# Schizosaccharomyces pombe Nuclear elongation and deformation protein 1 (ned1) [Q9UUJ6]

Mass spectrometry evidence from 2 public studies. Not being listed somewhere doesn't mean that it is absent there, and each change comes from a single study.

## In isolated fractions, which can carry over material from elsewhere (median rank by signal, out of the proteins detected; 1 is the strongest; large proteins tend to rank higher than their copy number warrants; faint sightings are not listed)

- cultured cells, culture medium	no. 690 of 2800 (1 study)

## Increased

- phosphate-free medium for 8 h vs before starvation — Schizosaccharomyces pombe whole-cell lysates — 1.8x
- phosphate-free medium for 12 h vs before starvation — Schizosaccharomyces pombe whole-cell lysates — 2x
- phosphate-free medium for 24 h vs before starvation — Schizosaccharomyces pombe whole-cell lysates — 1.6x